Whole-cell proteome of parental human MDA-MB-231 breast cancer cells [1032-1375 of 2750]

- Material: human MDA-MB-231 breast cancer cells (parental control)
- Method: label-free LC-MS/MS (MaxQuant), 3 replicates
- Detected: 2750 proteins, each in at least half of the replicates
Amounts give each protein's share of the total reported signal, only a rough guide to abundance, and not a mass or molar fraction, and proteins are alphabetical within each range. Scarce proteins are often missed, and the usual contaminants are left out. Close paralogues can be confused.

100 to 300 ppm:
- ACADM – Medium-chain specific acyl-CoA dehydrogenase, mitochondrial
- ACADVL – Very long-chain specific acyl-CoA dehydrogenase, mitochondrial
- AIMP2 – Aminoacyl tRNA synthase complex-interacting multifunctional protein 2
- ALDH2 – Aldehyde dehydrogenase, mitochondrial
- ANXA4 – Annexin A4
- APRT – Adenine phosphoribosyltransferase
- ARHGAP1 – Rho GTPase-activating protein 1
- ATAD3A – ATPase family AAA domain-containing protein 3A
- ATP6V1B2 – V-type proton ATPase subunit B, brain isoform
- ATXN2L – Ataxin-2-like protein
- BAG6 – Large proline-rich protein BAG6
- BPNT1 – 3'(2'),5'-bisphosphate nucleotidase 1
- BTF3L4 – Transcription factor BTF3 homolog 4
- CAST – Calpastatin
- CAT – Catalase
- CD151 – CD151 antigen
- CERS2 – Ceramide synthase 2
- CMTR1 – Cap-specific mRNA (nucleoside-2'-O-)-methyltransferase 1
- CNPY2 – Protein canopy homolog 2
- COPS3 – COP9 signalosome complex subunit 3
- COPS4 – COP9 signalosome complex subunit 4
- COX7A2 – Cytochrome c oxidase subunit 7A2, mitochondrial
- CPOX – Oxygen-dependent coproporphyrinogen-III oxidase, mitochondrial
- CROCC – Rootletin
- CTNNA1 – Catenin alpha-1
- DBNL – Drebrin-like protein
- DDX42 – ATP-dependent RNA helicase DDX42
- DIAPH1 – Protein diaphanous homolog 1
- DLAT – Dihydrolipoyllysine-residue acetyltransferase component of pyruvate dehydrogenase complex, mitochondrial
- DYNC1LI1 – Cytoplasmic dynein 1 light intermediate chain 1
- ECPAS – Proteasome adapter and scaffold protein ECM29
- ERP44 – Endoplasmic reticulum resident protein 44
- FKBP3 – Peptidyl-prolyl cis-trans isomerase FKBP3
- GDI1 – Rab GDP dissociation inhibitor alpha
- GRB2 – Growth factor receptor-bound protein 2
- GRWD1 – Glutamate-rich WD repeat-containing protein 1
- GSR – Glutathione reductase, mitochondrial
- GSTM3 – Glutathione S-transferase Mu 3
- H1-6 – Histone H1t
- HP1BP3 – Heterochromatin protein 1-binding protein 3
- IFI16 – Gamma-interferon-inducible protein 16
- IGF2R – Cation-independent mannose-6-phosphate receptor
- ILK – Scaffold protein ILK
- ITPR3 – Inositol 1,4,5-trisphosphate-gated calcium channel ITPR3
- KLC2 – Kinesin light chain 2
- KPNA3 – Importin subunit alpha-4
- LRRFIP1 – Leucine-rich repeat flightless-interacting protein 1
- MAGEB2 – Melanoma-associated antigen B2
- MAPK14 – Mitogen-activated protein kinase 14
- MAT2B – Methionine adenosyltransferase 2 subunit beta
- MCM4 – DNA replication licensing factor MCM4
- MCM5 – DNA replication licensing factor MCM5
- MCM6 – DNA replication licensing factor MCM6
- MCM7 – DNA replication licensing factor MCM7
- MVP – Major vault protein
- MYL3/MYL1 – Myosin light chain 3
- NAPA – Alpha-soluble NSF attachment protein
- NHERF1 – Na(+)/H(+) exchange regulatory cofactor NHE-RF1
- NIT2 – Omega-amidase NIT2
- NNT – NAD(P) transhydrogenase, mitochondrial
- NPM3 – Nucleoplasmin-3
- NUP205 – Nuclear pore complex protein Nup205
- PAFAH1B3 – Platelet-activating factor acetylhydrolase IB subunit alpha1
- PARVA – Alpha-parvin
- PBK – Lymphokine-activated killer T-cell-originated protein kinase
- PFDN1 – Prefoldin subunit 1
- PFDN6 – Prefoldin subunit 6
- PGRMC2 – Membrane-associated progesterone receptor component 2
- PHF5A – PHD finger-like domain-containing protein 5A
- PLRG1 – Pleiotropic regulator 1
- PNPT1 – Polyribonucleotide nucleotidyltransferase 1, mitochondrial
- PPAT – Amidophosphoribosyltransferase
- PPIH – Peptidyl-prolyl cis-trans isomerase H
- PSMD5 – 26S proteasome non-ATPase regulatory subunit 5
- PSME4 – Proteasome activator complex subunit 4
- RALA – Ras-related protein Ral-A
- RBM12 – RNA-binding protein 12
- REEP5 – Receptor expression-enhancing protein 5
- RIC8A – Chaperone Ric-8A
- RNF40 – E3 ubiquitin-protein ligase BRE1B
- SCRIB – Protein scribble homolog
- SDHB – Succinate dehydrogenase [ubiquinone] iron-sulfur subunit, mitochondrial
- SEC23B – Protein transport protein Sec23B
- SEC23IP – SEC23-interacting protein
- SEC24C – Protein transport protein Sec24C
- SEC61B – Protein transport protein Sec61 subunit beta
- SF3A2 – Splicing factor 3A subunit 2
- SFXN1 – Sideroflexin-1
- SH3KBP1 – SH3 domain-containing kinase-binding protein 1
- SNRNP40 – U5 small nuclear ribonucleoprotein 40 kDa protein
- SNRPD1 – Small nuclear ribonucleoprotein Sm D1
- SPR – Sepiapterin reductase
- SRP54 – Signal recognition particle subunit SRP54
- SRPRB – Signal recognition particle receptor subunit beta
- STAT1 – Signal transducer and activator of transcription 1-alpha/beta
- STAT3 – Signal transducer and activator of transcription 3
- TIAL1 – Nucleolysin TIAR
- TRIP10 – Cdc42-interacting protein 4
- TXNDC12 – Thioredoxin domain-containing protein 12
- TXNDC17 – Thioredoxin domain-containing protein 17
- TXNL1 – Thioredoxin-like protein 1
- UBE2C – Ubiquitin-conjugating enzyme E2 C
- UGDH – UDP-glucose 6-dehydrogenase
- UMPS – Uridine 5'-monophosphate synthase
- USP39 – Ubiquitin carboxyl-terminal hydrolase 39
- VPS26A – Vacuolar protein sorting-associated protein 26A
- WDR43 – WD repeat-containing protein 43
- ZFR – Zinc finger RNA-binding protein
- ZNF185 – Zinc finger protein 185
- ZNF326 – DBIRD complex subunit ZNF326

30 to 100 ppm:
- AASDHPPT – L-aminoadipate-semialdehyde dehydrogenase-phosphopantetheinyl transferase
- ABRACL – Costars family protein ABRACL
- ACIN1 – Apoptotic chromatin condensation inducer in the nucleus
- ACOT1/ACOT2 – Acyl-coenzyme A thioesterase 1
- ACP1 – Low molecular weight phosphotyrosine protein phosphatase
- ADGRE5 – Adhesion G protein-coupled receptor E5
- AHCYL1 – S-adenosylhomocysteine hydrolase-like protein 1
- AIFM1 – Apoptosis-inducing factor 1, mitochondrial
- AK1 – Adenylate kinase isoenzyme 1
- AP1G1 – AP-1 complex subunit gamma-1
- AP1M1 – AP-1 complex subunit mu-1
- ARF6 – ADP-ribosylation factor 6
- ARHGEF1 – Rho guanine nucleotide exchange factor 1
- ARL3 – ADP-ribosylation factor-like protein 3
- ARL6IP1 – ADP-ribosylation factor-like protein 6-interacting protein 1
- ARPC1A – Actin-related protein 2/3 complex subunit 1A
- ASNS – Asparagine synthetase [glutamine-hydrolyzing]
- ATP1B1 – Sodium/potassium-transporting ATPase subunit beta-1
- ATP5F1D – ATP synthase F(1) complex subunit delta, mitochondrial
- ATP6V1C1 – V-type proton ATPase subunit C 1
- BLMH – Bleomycin hydrolase
- BMS1 – Ribosome biogenesis protein BMS1 homolog
- BRIX1 – Ribosome biogenesis protein BRX1 homolog
- BYSL – Bystin
- C11orf68 – UPF0696 protein C11orf68
- CASP3 – Caspase-3
- CBX1 – Chromobox protein homolog 1
- CCAR1 – Cell division cycle and apoptosis regulator protein 1
- CCDC124 – Coiled-coil domain-containing protein 124
- CCDC6 – Coiled-coil domain-containing protein 6
- CD81 – CD81 antigen
- CDCP1 – CUB domain-containing protein 1
- CELF1 – CUGBP Elav-like family member 1
- CIRBP – Cold-inducible RNA-binding protein
- CKB – Creatine kinase B-type
- CLIP1 – CAP-Gly domain-containing linker protein 1
- CLPP – ATP-dependent Clp protease proteolytic subunit, mitochondrial
- CLPX – ATP-dependent clpX-like chaperone, mitochondrial
- CNN2 – Calponin-2
- COPS2 – COP9 signalosome complex subunit 2
- COPZ1 – Coatomer subunit zeta-1
- COX6B1 – Cytochrome c oxidase subunit 6B1
- CPSF7 – Cleavage and polyadenylation specificity factor subunit 7
- CSTF2 – Cleavage stimulation factor subunit 2
- CTNND1 – Catenin delta-1
- CUL4B – Cullin-4B
- CUTA – Protein CutA
- CYC1 – Cytochrome c1, heme protein, mitochondrial
- CYP51A1 – Lanosterol 14-alpha demethylase
- DAP – Death-associated protein 1
- DAZAP1 – DAZ-associated protein 1
- DBN1 – Drebrin
- DDX19A – ATP-dependent RNA helicase DDX19A
- DDX27 – Probable ATP-dependent RNA helicase DDX27
- DENR – Density-regulated protein
- DNAJB11 – DnaJ homolog subfamily B member 11
- DNAJC7 – DnaJ homolog subfamily C member 7
- DNAJC8 – DnaJ homolog subfamily C member 8
- DRG1 – Developmentally-regulated GTP-binding protein 1
- DYNLRB1/DYNLRB2 – Dynein light chain roadblock-type 1
- ECH1 – Delta(3,5)-Delta(2,4)-dienoyl-CoA isomerase, mitochondrial
- EEF1E1 – Eukaryotic translation elongation factor 1 epsilon-1
- EIF2B1 – Translation initiation factor eIF2B subunit alpha
- EIF2B2 – Translation initiation factor eIF2B subunit beta
- EIF2B3 – Translation initiation factor eIF2B subunit gamma
- ELOVL1 – Very long chain fatty acid elongase 1
- EMD – Emerin
- ENO2 – Gamma-enolase
- ENOPH1 – Enolase-phosphatase E1
- ERLIN1 – Erlin-1
- ERLIN2 – Erlin-2
- ETFB – Electron transfer flavoprotein subunit beta
- EXOSC10 – Exosome complex component 10
- FAR1 – Fatty acyl-CoA reductase 1
- FHL2 – Four and a half LIM domains protein 2
- FLII – Protein flightless-1 homolog
- GALK1 – Galactokinase
- GAR1 – H/ACA ribonucleoprotein complex subunit 1
- GEMIN5 – Gem-associated protein 5
- GFUS – GDP-L-fucose synthase
- GIPC1 – PDZ domain-containing protein GIPC1
- GLOD4 – Glyoxalase domain-containing protein 4
- GNA11 – Guanine nucleotide-binding protein subunit alpha-11
- GNPNAT1 – Glucosamine 6-phosphate N-acetyltransferase
- GPRC5A – Retinoic acid-induced protein 3
- GPS1 – COP9 signalosome complex subunit 1
- GSDME – Gasdermin-E
- H1-10 – Histone H1.10
- HAT1 – Histone acetyltransferase type B catalytic subunit
- HEXIM1 – Protein HEXIM1
- HLA-A – HLA class I histocompatibility antigen, A alpha chain
- HLA-B – HLA class I histocompatibility antigen, B alpha chain
- HMGCS1 – Hydroxymethylglutaryl-CoA synthase, cytoplasmic
- HMGN1 – Non-histone chromosomal protein HMG-14
- HSD17B11 – Estradiol 17-beta-dehydrogenase 11
- HSD17B4 – Peroxisomal multifunctional enzyme type 2
- HSPA4L – Heat shock 70 kDa protein 4L
- IARS2 – Isoleucine--tRNA ligase, mitochondrial
- IDE – Insulin-degrading enzyme
- IDH3A – Isocitrate dehydrogenase [NAD] subunit alpha, mitochondrial
- IDH3B – Isocitrate dehydrogenase [NAD] subunit beta, mitochondrial
- JPT2 – Jupiter microtubule associated homolog 2
- KIF11 – Kinesin-like protein KIF11
- KRI1 – Protein KRI1 homolog
- KRR1 – KRR1 small subunit processome component homolog
- LARP1 – La-related protein 1
- LGALS3 – Galectin-3
- LMAN2 – Vesicular integral-membrane protein VIP36
- LRRC47 – Leucine-rich repeat-containing protein 47
- LUC7L3 – Luc7-like protein 3
- MANF – Mesencephalic astrocyte-derived neurotrophic factor
- MAP1B – Microtubule-associated protein 1B
- MBNL1/MBNL2 – Muscleblind-like protein 1
- MCMBP – Mini-chromosome maintenance complex-binding protein
- MCTS1 – Malignant T-cell-amplified sequence 1
- MLEC – Malectin
- MOGS – Mannosyl-oligosaccharide glucosidase
- MRTO4 – mRNA turnover protein 4 homolog
- MTREX – Exosome RNA helicase MTR4
- MYDGF – Myeloid-derived growth factor
- NAA50 – N-alpha-acetyltransferase 50
- NCAPG – Condensin complex subunit 3
- NCAPH – Condensin complex subunit 2
- NCKAP1 – Nck-associated protein 1
- NDUFAF2 – NADH dehydrogenase [ubiquinone] 1 alpha subcomplex assembly factor 2
- NEDD8 – Ubiquitin-like protein NEDD8
- NEXN – Nexilin
- NIFK – MKI67 FHA domain-interacting nucleolar phosphoprotein
- NMT1 – Glycylpeptide N-tetradecanoyltransferase 1
- NOL11 – Nucleolar protein 11
- NUCB1 – Nucleobindin-1
- NXF1 – Nuclear RNA export factor 1
- P3H1 – Prolyl 3-hydroxylase 1
- P4HA1 – Prolyl 4-hydroxylase subunit alpha-1
- PABPN1 – Polyadenylate-binding protein 2
- PACSIN2 – Protein kinase C and casein kinase substrate in neurons protein 2
- PAWR – PRKC apoptosis WT1 regulator protein
- PDE12 – 2',5'-phosphodiesterase 12
- PDLIM7 – PDZ and LIM domain protein 7
- PEPD – Xaa-Pro dipeptidase
- PFDN5 – Prefoldin subunit 5
- PGM3 – Phosphoacetylglucosamine mutase
- PGRMC1 – Membrane-associated progesterone receptor component 1
- PICALM – Phosphatidylinositol-binding clathrin assembly protein
- PLOD2 – Procollagen-lysine,2-oxoglutarate 5-dioxygenase 2
- POFUT1 – GDP-fucose protein O-fucosyltransferase 1
- PPID – Peptidyl-prolyl cis-trans isomerase D
- PPP1CB – Serine/threonine-protein phosphatase PP1-beta catalytic subunit
- PPP1CC – Serine/threonine-protein phosphatase PP1-gamma catalytic subunit
- PPP2CA – Serine/threonine-protein phosphatase 2A catalytic subunit alpha isoform
- PPP2R5D – Serine/threonine-protein phosphatase 2A 56 kDa regulatory subunit delta isoform
- PPP6R3 – Serine/threonine-protein phosphatase 6 regulatory subunit 3
- PRPF40A – Pre-mRNA-processing factor 40 homolog A
- PRPS1 – Ribose-phosphate pyrophosphokinase 1
- PRRC2C – Protein PRRC2C
- PSIP1 – PC4 and SFRS1-interacting protein
- PTK2 – Focal adhesion kinase 1
- PTRHD1 – Putative peptidyl-tRNA hydrolase PTRHD1
- PYCR3 – Pyrroline-5-carboxylate reductase 3
- RAB1B – Ras-related protein Rab-1B
- RAB35 – Ras-related protein Rab-35
- RAB8A – Ras-related protein Rab-8A
- RAVER1 – Ribonucleoprotein PTB-binding 1
- RBM4/RBM4B – RNA-binding protein 4
- RCN2 – Reticulocalbin-2
- RDH11 – Retinol dehydrogenase 11
- REXO2 – Oligoribonuclease, mitochondrial
- RFC2 – Replication factor C subunit 2
- RGS10 – Regulator of G-protein signaling 10
- RMDN3 – Regulator of microtubule dynamics protein 3
- ROCK2 – Rho-associated protein kinase 2
- RPA3 – Replication protein A 14 kDa subunit
- RPRD1B – Regulation of nuclear pre-mRNA domain-containing protein 1B
- RRP12 – RRP12-like protein
- RTN3 – Reticulon-3
- S100A13 – Protein S100-A13
- SAE1 – SUMO-activating enzyme subunit 1
- SAP18 – Histone deacetylase complex subunit SAP18
- SDCBP – Syntenin-1
- SEC23A – Protein transport protein Sec23A
- SEC31A – Protein transport protein Sec31A
- SEC61A1/SEC61A2 – Protein transport protein Sec61 subunit alpha isoform 1
- SEC63 – Translocation protein SEC63 homolog
- SF3B5 – Splicing factor 3B subunit 5
- SH3GL1 – Endophilin-A2
- SLC25A11 – Mitochondrial 2-oxoglutarate/malate carrier protein
- SLC39A14 – Metal cation symporter ZIP14
- SMARCA4 – SWI/SNF-related matrix-associated actin-dependent regulator of chromatin subfamily A member 4
- SMARCC2 – SWI/SNF complex subunit SMARCC2
- SMCHD1 – Structural maintenance of chromosomes flexible hinge domain-containing protein 1
- SMNDC1 – Survival of motor neuron-related-splicing factor 30
- SMU1 – WD40 repeat-containing protein SMU1
- SNW1 – SNW domain-containing protein 1
- SOAT1 – Sterol O-acyltransferase 1
- SPAG9 – C-Jun-amino-terminal kinase-interacting protein 4
- SPCS2 – Signal peptidase complex subunit 2
- SQOR – Sulfide:quinone oxidoreductase, mitochondrial
- SSR1 – Translocon-associated protein subunit alpha
- STAMBP – STAM-binding protein
- SUMO1 – Small ubiquitin-related modifier 1
- SURF4 – Surfeit locus protein 4
- TAF15 – TATA-binding protein-associated factor 2N
- TBL3 – Transducin beta-like protein 3
- TCOF1 – Treacle protein
- THOP1 – Thimet oligopeptidase
- TMED2 – Transmembrane emp24 domain-containing protein 2
- TMED5 – Transmembrane emp24 domain-containing protein 5
- TMEM33 – Transmembrane protein 33
- TOMM22 – Mitochondrial import receptor subunit TOM22 homolog
- TPD52 – Tumor protein D52
- TSG101 – Tumor susceptibility gene 101 protein
- TSPO – Translocator protein
- TTLL12 – Tubulin--tyrosine ligase-like protein 12
- TUBG1/TUBG2 – Tubulin gamma-1 chain
- TWF1 – Twinfilin-1
- TXNDC9 – Thioredoxin domain-containing protein 9
- U2SURP – U2 snRNP-associated SURP motif-containing protein
- UBA2 – SUMO-activating enzyme subunit 2
- UBE2K – Ubiquitin-conjugating enzyme E2 K
- UFD1 – Ubiquitin recognition factor in ER-associated degradation protein 1
- UNC13D – Protein unc-13 homolog D
- USP15 – Ubiquitin carboxyl-terminal hydrolase 15
- USP7 – Ubiquitin carboxyl-terminal hydrolase 7
- VAPB – Vesicle-associated membrane protein-associated protein B/C
- VASP – Vasodilator-stimulated phosphoprotein
- VRK1 – Serine/threonine-protein kinase VRK1
- WDR3 – WD repeat-containing protein 3
- WDR36 – WD repeat-containing protein 36
- XPO7 – Exportin-7
- YTHDF2 – YTH domain-containing family protein 2
- ZC3HAV1 – Zinc finger CCCH-type antiviral protein 1
- ZNF622 – Cytoplasmic 60S subunit biogenesis factor ZNF622
- ZNRD2 – Protein ZNRD2
- ZYX – Zyxin